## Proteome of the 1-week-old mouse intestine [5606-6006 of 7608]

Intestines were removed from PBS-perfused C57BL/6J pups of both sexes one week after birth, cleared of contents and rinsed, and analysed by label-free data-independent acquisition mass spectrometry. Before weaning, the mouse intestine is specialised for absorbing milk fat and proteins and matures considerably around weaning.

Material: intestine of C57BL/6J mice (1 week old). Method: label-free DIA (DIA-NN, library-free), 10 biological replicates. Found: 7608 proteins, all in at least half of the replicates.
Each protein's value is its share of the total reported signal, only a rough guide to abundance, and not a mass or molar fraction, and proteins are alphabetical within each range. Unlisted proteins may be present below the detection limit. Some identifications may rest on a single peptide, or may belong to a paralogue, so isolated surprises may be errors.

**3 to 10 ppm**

| gene | name |
| --- | --- |
| Abcc3 | ATP-binding cassette sub-family C member 3 |
| Acad12 | Acyl-Coenzyme A dehydrogenase family, member 12 |
| Adamdec1 | ADAM DEC1 |
| Adap1 | ArfGAP with dual PH domains 1 |
| Adcy6 | Adenylate cyclase type 6 |
| Adgrg3 | Adhesion G protein-coupled receptor G3 |
| Adgrl2 | Adhesion G protein-coupled receptor L2 |
| Adpgk | ADP-dependent glucokinase |
| Afap1l1 | Actin filament-associated protein 1-like 1 |
| Aff4 | AF4/FMR2 family member 4 |
| Ahdc1 | Transcription factor Gibbin |
| Akt2 | RAC-beta serine/threonine-protein kinase |
| Alg11 | GDP-Man:Man(3)GlcNAc(2)-PP-Dol alpha-1,2-mannosyltransferase |
| Alox15 | Polyunsaturated fatty acid lipoxygenase ALOX15 |
| Alyref2 | Aly/REF export factor 2 |
| Ankib1 | Ankyrin repeat and IBR domain-containing protein 1 |
| Ankmy2 | Ankyrin repeat and MYND domain-containing protein 2 |
| Antkmt | Adenine nucleotide translocase lysine N-methyltransferase |
| Antxr1 | Anthrax toxin receptor 1 |
| Aox4 | Aldehyde oxidase 4 |
| Apaf1 | Apoptotic protease-activating factor 1 |
| Arhgap23 | Rho GTPase-activating protein 23 |
| Arhgap24 | Rho GTPase-activating protein 24 |
| Arhgap31 | Rho GTPase-activating protein 31 |
| Arhgap32 | Rho GTPase-activating protein 32 |
| Arhgap35 | Rho GTPase-activating protein 35 |
| Arhgap6 | Rho GTPase-activating protein 6 |
| Arhgef25 | Rho guanine nucleotide exchange factor 25 |
| Arid5b | AT-rich interactive domain-containing protein 5B |
| Arvcf | Splicing regulator ARVCF |
| Asf1a | Histone chaperone ASF1A |
| Atg4b | Cysteine protease ATG4B |
| Atp2b2 | Plasma membrane calcium-transporting ATPase 2 |
| Atp6v0a2 | V-type proton ATPase 116 kDa subunit a 2 |
| Atp6v1g2 | V-type proton ATPase subunit G 2 |
| Atpaf1 | ATP synthase mitochondrial F1 complex assembly factor 1 |
| Atpaf2 | ATP synthase mitochondrial F1 complex assembly factor 2 |
| Atxn1l | Ataxin-1-like |
| Azgp1 | Zinc-alpha-2-glycoprotein |
| B4galt1 | Beta-1,4-galactosyltransferase 1 |
| Bbx | HMG box transcription factor BBX |
| Bicdl2 | BICD family-like cargo adapter 2 |
| Bltp3b | Bridge-like lipid transfer protein family member 3B |
| Braf | Serine/threonine-protein kinase B-raf |
| Brcc3 | Lys-63-specific deubiquitinase BRCC36 |
| Brpf3 | Bromodomain and PHD finger-containing protein 3 |
| C1galt1 | Glycoprotein-N-acetylgalactosamine 3-beta-galactosyltransferase 1 |
| Cacnb1 | Voltage-dependent L-type calcium channel subunit beta-1 |
| Camk2b | Calcium/calmodulin-dependent protein kinase type II subunit beta |
| Carm1 | Histone-arginine methyltransferase CARM1 |
| Caskin2 | Caskin-2 |
| Ccdc137 | Coiled-coil domain-containing protein 137 |
| Ccdc68 | Coiled-coil domain-containing protein 68 |
| Ccdc88a | Girdin |
| Ccnt1 | Cyclin-T1 |
| Ccny | Cyclin-Y |
| Cd109 | CD109 antigen |
| Cd48 | CD48 antigen |
| Cdca8 | Borealin |
| Cdk13 | Cyclin-dependent kinase 13 |
| Cdk4 | Cyclin-dependent kinase 4 |
| Ceacam18 | Cell adhesion molecule CEACAM18 |
| Cep131 | Centrosomal protein of 131 kDa |
| Cep55 | Centrosomal protein of 55 kDa |
| Cers2 | Ceramide synthase 2 |
| Ces2g | Carboxylic ester hydrolase |
| Chaf1b | Chromatin assembly factor 1 subunit B |
| Chd2 | Chromodomain-helicase-DNA-binding protein 2 |
| Chd8 | Chromodomain-helicase-DNA-binding protein 8 |
| Chodl | Chondrolectin |
| Chuk | Inhibitor of nuclear factor kappa-B kinase subunit alpha |
| Ckap2 | Cytoskeleton-associated protein 2 |
| Clasrp | CLK4-associating serine/arginine rich protein |
| Clec2h | C-type lectin domain family 2 member H |
| Clspn | Claspin |
| Cnot7 | CCR4-NOT transcription complex subunit 7 |
| Cpeb4 | Cytoplasmic polyadenylation element-binding protein 4 |
| Cstdc5 | Cystatin domain-containing 5 |
| Cwf19l1 | CWF19-like protein 1 |
| Cyp2s1 | Cytochrome P450 2S1 |
| Dao | D-amino-acid oxidase |
| Dcun1d4 | DCN1-like protein 4 |
| Dennd10 | DENN domain-containing protein 10 |
| Dhx16 | RNA helicase |
| Dmac2 | Distal membrane-arm assembly complex protein 2 |
| Dock5 | Dedicator of cytokinesis protein 5 |
| Dock6 | Dedicator of cytokinesis protein 6 |
| Dock8 | Dedicator of cytokinesis protein 8 |
| Dock9 | Dedicator of cytokinesis protein 9 |
| Dqx1 | ATP-dependent RNA helicase homolog DQX1 |
| Dtd1 | D-aminoacyl-tRNA deacylase 1 |
| Dtd2 | D-aminoacyl-tRNA deacylase 2 |
| Efhc2 | EF-hand domain-containing family member C2 |
| Egf | Pro-epidermal growth factor |
| Eif4e2 | Eukaryotic translation initiation factor 4E type 2 |
| Eif4ebp1 | Eukaryotic translation initiation factor 4E-binding protein 1 |
| Eif4ebp2 | Eukaryotic translation initiation factor 4E-binding protein 2 |
| Elavl4 | ELAV-like protein 4 |
| Elf2 | ETS-related transcription factor Elf-2 |
| Elf4 | ETS-related transcription factor Elf-4 |
| Elmo3 | Engulfment and cell motility protein 3 |
| Elp5 | Elongator complex protein 5 |
| Emilin3 | EMILIN-3 |
| Emp3 | Epithelial membrane protein 3 |
| Evpl | Envoplakin |
| Exog | Nuclease EXOG, mitochondrial |
| Fads1 | Acyl-CoA (8-3)-desaturase |
| Fads2 | Acyl-CoA 6-desaturase |
| Fam120c | Constitutive coactivator of PPAR-gamma-like protein 2 |
| Fam174b | Membrane protein FAM174B |
| Fam234b | Protein FAM234B |
| Fam91a1 | Protein FAM91A1 |
| Fas | Tumor necrosis factor receptor superfamily member 6 |
| Fcgr2 | Low affinity immunoglobulin gamma Fc region receptor II |
| Fgd2 | FYVE, RhoGEF and PH domain-containing protein 2 |
| Fgd3 | FYVE, RhoGEF and PH domain-containing protein 3 |
| Filip1 | Filamin-A-interacting protein 1 |
| Fkbp5 | Peptidyl-prolyl cis-trans isomerase FKBP5 |
| Fli1 | Friend leukemia integration 1 transcription factor |
| Flvcr1 | Choline/ethanolamine transporter FLVCR1 |
| Fra10ac1 | Protein FRA10AC1 homolog |
| Fsd1l | FSD1-like protein |
| Fxyd6 | FXYD domain-containing ion transport regulator 6 |
| Galnt3 | Polypeptide N-acetylgalactosaminyltransferase 3 |
| Ganc | Neutral alpha-glucosidase C |
| Gas7 | Growth arrest-specific protein 7 |
| Gbe1 | 1,4-alpha-glucan-branching enzyme |
| Gcnt3 | Beta-1,3-galactosyl-O-glycosyl-glycoprotein beta-1,6-N-acetylglucosaminyltransferase 3 |
| Get4 | Golgi to ER traffic protein 4 homolog |
| Glcci1 | Glucocorticoid-induced transcript 1 protein |
| Gm50478 | Predicted gene, 50478 |
| Gnb4 | Guanine nucleotide-binding protein subunit beta-4 |
| Gnpda2 | Glucosamine-6-phosphate deaminase 2 |
| Gorab | RAB6-interacting golgin |
| Gpat3 | Glycerol-3-phosphate acyltransferase 3 |
| Grap2 | GRB2-related adaptor protein 2 |
| Gse1 | Genetic suppressor element 1 |
| Gsk3a | Glycogen synthase kinase-3 alpha |
| Gtf2h5 | General transcription factor IIH subunit 5 |
| Gtf3c4 | General transcription factor 3C polypeptide 4 |
| Guf1 | Translation factor Guf1, mitochondrial |
| Haus7 | HAUS augmin-like complex subunit 7 |
| Hdac6 | Protein deacetylase HDAC6 |
| Heg1 | Protein HEG homolog 1 |
| Hemk2 | Methyltransferase HEMK2 |
| Hgfac | Hepatocyte growth factor activator serine protease |
| Hpcal4 | Hippocalcin-like protein 4 |
| Hsd11b2 | 11-beta-hydroxysteroid dehydrogenase type 2 |
| Igfbp3 | Insulin-like growth factor-binding protein 3 |
| Igkv1-135 | Immunoglobulin kappa variable 1-135 |
| Igkv4-57 | Immunoglobulin kappa variable 4-57 |
| Igtp | Immunity-related GTPase family M protein 3 |
| Il1rap | Interleukin-1 receptor accessory protein |
| Ing3 | Inhibitor of growth protein 3 |
| Inpp5a | Inositol polyphosphate-5-phosphatase A |
| Ints4 | Integrator complex subunit 4 |
| Ints6 | Integrator complex subunit 6 |
| Irgm1 | Immunity-related GTPase family M protein 1 |
| Itfg1 | T-cell immunomodulatory protein |
| Itm2a | Integral membrane protein 2A |
| Itpk1 | Inositol-tetrakisphosphate 1-kinase |
| Jagn1 | Protein jagunal homolog 1 |
| Kctd17 | Potassium channel tetramerisation domain-containing 17 |
| Kdm5c | Lysine-specific demethylase 5C |
| Khnyn | Protein KHNYN |
| Kiaa0513 | Uncharacterized protein KIAA0513 |
| Klb | Beta-klotho |
| L2hgdh | L-2-hydroxyglutarate dehydrogenase, mitochondrial |
| Lancl2 | LanC-like protein 2 |
| Lcorl | Ligand-dependent nuclear receptor corepressor-like protein |
| Leng8 | Leukocyte receptor cluster member 8 homolog |
| Lifr | Leukemia inhibitory factor receptor |
| Limd2 | LIM domain-containing protein 2 |
| Lmf1 | Lipase maturation factor 1 |
| Loxl1 | Lysyl oxidase homolog 1 |
| Lpcat2 | Lysophosphatidylcholine acyltransferase 2 |
| Lss | Lanosterol synthase |
| Ltbp2 | Latent-transforming growth factor beta-binding protein 2 |
| Mad1l1 | Mitotic spindle assembly checkpoint protein MAD1 |
| Mansc1 | MANSC domain-containing protein 1 |
| Map2k6 | Dual specificity mitogen-activated protein kinase kinase 6 |
| Mark3 | MAP/microtubule affinity-regulating kinase 3 |
| Mboat7 | Membrane-bound acylglycerophosphatidylinositol O-acyltransferase MBOAT7 |
| Mcc | Mutated in colorectal cancers |
| Mcl1 | Induced myeloid leukemia cell differentiation protein Mcl-1 homolog |
| Med11 | Mediator of RNA polymerase II transcription subunit 11 |
| Mfn2 | Mitofusin-2 |
| Mgl2 | Macrophage galactose N-acetyl-galactosamine specific lectin 2 isoform i |
| Micu2 | Calcium uptake protein 2, mitochondrial |
| Mideas | Mitotic deacetylase-associated SANT domain protein |
| Mis12 | Protein MIS12 homolog |
| Mkrn2 | E3 ubiquitin-protein ligase makorin-2 |
| Mlph | Melanophilin |
| Mmp7 | Matrilysin |
| Morc2a | ATPase MORC2A |
| Mrpl15 | Large ribosomal subunit protein uL15m |
| Mrpl33 | Large ribosomal subunit protein bL33m |
| Mrpl37 | Large ribosomal subunit protein mL37 |
| Mrps11 | Small ribosomal subunit protein uS11m |
| Mrps14 | Small ribosomal subunit protein uS14m |
| Mrps17 | Small ribosomal subunit protein uS17m |
| Mrps2 | Small ribosomal subunit protein uS2m |
| Mrps21 | Small ribosomal subunit protein bS21m |
| Msmo1 | Methylsterol monooxygenase 1 |
| Msrb2 | Methionine-R-sulfoxide reductase B2, mitochondrial |
| Msto1 | Protein misato homolog 1 |
| Mta3 | Metastasis-associated protein MTA3 |
| Mtcl2 | Microtubule cross-linking factor 2 |
| Mtmr9 | Myotubularin-related protein 9 |
| Mtnd5 | NADH-ubiquinone oxidoreductase chain 5 |
| Mustn1 | Musculoskeletal embryonic nuclear protein 1 |
| Mzt1 | Mitotic-spindle organizing protein 1 |
| Naa35 | N-alpha-acetyltransferase 35, NatC auxiliary subunit |
| Naa40 | N-alpha-acetyltransferase 40 |
| Nadk | NAD kinase |
| Nat8f4 | N-acetyltransferase 8 (GCN5-related) family member 4 |
| Nbas | Neuroblastoma-amplified sequence |
| Ncoa2 | Nuclear receptor coactivator 2 |
| Ncoa4 | Nuclear receptor coactivator 4 |
| Ncoa6 | Nuclear receptor coactivator 6 |
| Ndufaf7 | Protein arginine methyltransferase NDUFAF7, mitochondrial |
| Nfya | Nuclear transcription factor Y subunit alpha |
| Ngb | Neuroglobin |
| Nherf4 | Na(+)/H(+) exchange regulatory cofactor NHE-RF4 |
| Nob1 | RNA-binding protein NOB1 |
| Nol3 | Nucleolar protein 3 |
| Nop10 | H/ACA ribonucleoprotein complex subunit 3 |
| Nos1 | Nitric oxide synthase 1 |
| Notch1 | Neurogenic locus notch homolog protein 1 |
| Nsd2 | Histone-lysine N-methyltransferase NSD2 |
| Nsd3 | Histone-lysine N-methyltransferase NSD3 |
| Nsmce4a | Non-structural maintenance of chromosomes element 4 |
| Nt5c2 | Cytosolic purine 5'-nucleotidase |
| Ntpcr | Cancer-related nucleoside-triphosphatase homolog |
| Nubp1 | Cytosolic Fe-S cluster assembly factor NUBP1 |
| Nup37 | Nucleoporin Nup37 |
| Nup42 | Nucleoporin NUP42 |
| Olfm4 | Olfactomedin-4 |
| Osbpl2 | Oxysterol-binding protein-related protein 2 |
| Otop3 | Proton channel OTOP3 |
| P10404 | MLV-related proviral Env polyprotein |
| Pak3 | Serine/threonine-protein kinase PAK 3 |
| Pak4 | Serine/threonine-protein kinase PAK 4 |
| Pank2 | Pantothenate kinase 2, mitochondrial |
| Paox | Peroxisomal N(1)-acetyl-spermine/spermidine oxidase |
| Papln | Papilin |
| Paqr9 | Membrane progesterone receptor epsilon |
| Parg | Poly(ADP-ribose) glycohydrolase |
| Pcolce | Procollagen C-endopeptidase enhancer 1 |
| Pctp | Phosphatidylcholine transfer protein |
| Pde6d | Retinal rod rhodopsin-sensitive cGMP 3',5'-cyclic phosphodiesterase subunit delta |
| Pdgfrb | Platelet-derived growth factor receptor beta |
| Perp | p53 apoptosis effector related to PMP-22 |
| Pet100 | Protein PET100 homolog, mitochondrial |
| Pggt1b | Geranylgeranyl transferase type-1 subunit beta |
| Phf10 | PHD finger protein 10 |
| Phf14 | PHD finger protein 14 |
| Phf23 | PHD finger protein 23 |
| Phykpl | 5-phosphohydroxy-L-lysine phospho-lyase |
| Pias4 | E3 SUMO-protein ligase PIAS4 |
| Pigu | GPI-anchor transamidase component PIGU |
| Pik3ap1 | Phosphoinositide 3-kinase adapter protein 1 |
| Pikfyve | 1-phosphatidylinositol 3-phosphate 5-kinase |
| Pip4k2b | Phosphatidylinositol 5-phosphate 4-kinase type-2 beta |
| Pir | Pirin |
| Pkp4 | Plakophilin-4 |
| Plcd1 | 1-phosphatidylinositol 4,5-bisphosphate phosphodiesterase delta-1 |
| Plekho1 | Pleckstrin homology domain-containing family O member 1 |
| Plxna4 | Plexin-A4 |
| Pnpla6 | Patatin-like phospholipase domain-containing protein 6 |
| Poglut1 | Protein O-glucosyltransferase 1 |
| Polr2g | DNA-directed RNA polymerase II subunit RPB7 |
| Polr2h | DNA-directed RNA polymerases I, II, and III subunit RPABC3 |
| Ppat | Amidophosphoribosyltransferase |
| Ppm1f | Protein phosphatase 1F |
| Ppp2r5e | Serine/threonine-protein phosphatase 2A 56 kDa regulatory subunit epsilon isoform |
| Prim2 | DNA primase large subunit |
| Prkar1b | cAMP-dependent protein kinase type I-beta regulatory subunit |
| Prr14 | Proline-rich protein 14 |
| Ptpra | Receptor-type tyrosine-protein phosphatase alpha |
| Pxdn | Peroxidasin homolog |
| Q80X32 | UPF0461 protein C5orf24 homolog |
| Q8C5K5 | Uncharacterized protein CXorf38 homolog |
| Q9CPS8 | Small membrane A-kinase anchor protein |
| R3hcc1 | R3H and coiled-coil domain-containing protein 1 |
| Rab24 | Ras-related protein Rab-24 |
| Rab32 | Ras-related protein Rab-32 |
| Rabggtb | Geranylgeranyl transferase type-2 subunit beta |
| Racgap1 | Rac GTPase-activating protein 1 |
| Rae1 | mRNA export factor |
| Raf1 | RAF proto-oncogene serine/threonine-protein kinase |
| Ramp2 | Receptor activity-modifying protein 2 |
| Rapgef1 | Rap guanine nucleotide exchange factor (GEF) 1 |
| Rasa3 | Ras GTPase-activating protein 3 |
| Reck | Reversion-inducing cysteine-rich protein with Kazal motifs |
| Reps2 | RalBP1-associated Eps domain-containing protein 2 |
| Rfc3 | Replication factor C subunit 3 |
| Rfc5 | Replication factor C subunit 5 |
| Rfxap | Regulatory factor X-associated protein |
| Rnf220 | E3 ubiquitin-protein ligase Rnf220 |
| Rnf25 | E3 ubiquitin-protein ligase RNF25 |
| Rsrp1 | Arginine/serine-rich protein 1 |
| Sar1a | Small COPII coat GTPase SAR1A |
| Sbno1 | Protein strawberry notch homolog 1 |
| Scel | Sciellin |
| Scyl2 | SCY1-like protein 2 |
| Sdf2 | Stromal cell-derived factor 2 |
| Selenow | Selenoprotein W |
| Serpinb8 | Serpin B8 |
| Serpinf1 | Pigment epithelium-derived factor |
| Sh3bgr | SH3 domain-binding glutamic acid-rich protein |
| Sh3bgrl2 | SH3 domain-binding glutamic acid-rich-like protein 2 |
| Sh3d19 | SH3 domain-containing protein 19 |
| Sin3b | Paired amphipathic helix protein Sin3b |
| Sipa1l1 | Signal-induced proliferation-associated 1-like protein 1 |
| Slc18a2 | Synaptic vesicular amine transporter |
| Slc35b2 | Adenosine 3'-phospho 5'-phosphosulfate transporter 1 |
| Slc35f6 | Solute carrier family 35 member F6 |
| Slc39a7 | Zinc transporter SLC39A7 |
| Slc4a4 | Electrogenic sodium bicarbonate cotransporter 1 |
| Slc5a6 | Sodium-dependent multivitamin transporter |
| Slc67a1 | Solute carrier family 22 member 18 |
| Slu7 | Pre-mRNA-splicing factor SLU7 |
| Smim12 | Small integral membrane protein 12 |
| Smpd4 | Sphingomyelin phosphodiesterase 4 |
| Snap91 | Clathrin coat assembly protein AP180 |
| Snta1 | Alpha-1-syntrophin |
| Sntb1 | Beta-1-syntrophin |
| Snx8 | Sorting nexin-8 |
| Sos1 | Son of sevenless homolog 1 |
| Sox13 | Transcription factor SOX-13 |
| Sox9 | Transcription factor SOX-9 |
| Sp110 | Sp110 nuclear body protein |
| Sp3 | Transcription factor Sp3 |
| Spg21 | Maspardin |
| Spindoc | Spindlin interactor and repressor of chromatin-binding protein |
| Stim2 | Stromal interaction molecule 2 |
| Sts | Steryl-sulfatase |
| Susd1 | Sushi domain-containing 1 |
| Svip | Small VCP/p97-interacting protein |
| Syne3 | Nesprin-3 |
| Sytl2 | Synaptotagmin-like protein 2 |
| Tac1 | Protachykinin-1 |
| Tank | TRAF family member-associated NF-kappa-B activator |
| Taok1 | Serine/threonine-protein kinase TAO1 |
| Tbc1d2b | TBC1 domain family member 2B |
| Tbl1xr1 | F-box-like/WD repeat-containing protein TBL1XR1 |
| Tcaf2 | TRPM8 channel-associated factor 2 |
| Tdrd3 | Tudor domain-containing protein 3 |
| Tdrd7 | Tudor domain-containing protein 7 |
| Tgm1 | Protein-glutamine gamma-glutamyltransferase K |
| Tigar | Fructose-2,6-bisphosphatase TIGAR |
| Timm29 | Mitochondrial import inner membrane translocase subunit Tim29 |
| Tm2d3 | TM2 domain-containing protein 3 |
| Tmcc3 | Transmembrane and coiled-coil domain protein 3 |
| Tmem106b | Transmembrane protein 106B |
| Tmem135 | Transmembrane protein 135 |
| Tmem165 | Putative divalent cation/proton antiporter TMEM165 |
| Tmem19 | Transmembrane protein 19 |
| Tmem192 | Transmembrane protein 192 |
| Tmem233 | Transmembrane protein 233 |
| Tmem97 | Sigma intracellular receptor 2 |
| Tnfrsf11a | Tumor necrosis factor receptor superfamily member 11A |
| Tnfrsf1a | Tumor necrosis factor receptor superfamily member 1A |
| Trex1 | Three-prime repair exonuclease 1 |
| Trio | Triple functional domain protein |
| Trp53i11 | Tumor protein p53-inducible protein 11 |
| Trpm4 | Transient receptor potential cation channel subfamily M member 4 |
| Ttyh2 | Protein tweety homolog 2 |
| Tubgcp2 | Gamma-tubulin complex component 2 |
| Tuft1 | Tuftelin |
| Txnrd2 | Thioredoxin reductase 2, mitochondrial |
| Uap1 | UDP-N-acetylhexosamine pyrophosphorylase |
| Ube4a | Ubiquitin conjugation factor E4 A |
| Ubr3 | E3 ubiquitin-protein ligase UBR3 |
| Upf2 | Regulator of nonsense transcripts 2 |
| Usp19 | Ubiquitin carboxyl-terminal hydrolase 19 |
| Usp6nl | USP6 N-terminal-like protein |
| Utp15 | U3 small nucleolar RNA-associated protein 15 homolog |
| Utp3 | Something about silencing protein 10 |
| Vat1l | Synaptic vesicle membrane protein VAT-1 homolog-like |
| Virma | Protein virilizer homolog |
| Vmac | Vimentin-type intermediate filament-associated coiled-coil protein |
| Vps13c | Intermembrane lipid transfer protein VPS13C |
| Vps50 | Syndetin |
| Was | Actin nucleation-promoting factor WAS |
| Wdr12 | Ribosome biogenesis protein WDR12 |
| Wdr13 | WD repeat-containing protein 13 |
| Wdr26 | WD repeat-containing protein 26 |
| Wdr53 | WD repeat-containing protein 53 |
| Wdr75 | WD repeat-containing protein 75 |
| Xpo5 | Exportin-5 |
| Yars2 | Tyrosine--tRNA ligase, mitochondrial |
| Zeb1 | Zinc finger E-box-binding homeobox 1 |
| Zfp120 | Zinc finger protein 120 |
| Zfyve1 | Zinc finger FYVE domain-containing protein 1 |
| Znf22 | Zinc finger protein 22 |
| Znf330 | Zinc finger protein 330 |
| Znf512 | Zinc finger protein 512 |
| Znf622 | Cytoplasmic 60S subunit biogenesis factor ZNF622 |
| Zswim8 | Zinc finger SWIM domain-containing protein 8 |